Glycine max GLYMA_06G275700 Aspartate aminotransferase

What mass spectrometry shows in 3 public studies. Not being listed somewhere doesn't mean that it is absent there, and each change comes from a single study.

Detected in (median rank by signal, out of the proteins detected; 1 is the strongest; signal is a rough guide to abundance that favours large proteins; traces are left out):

root | rank 1300 of 5500 (1 study)
leaf | rank 2100 of 7200 (1 study)
radicle | rank 1700 of 3100 (1 study)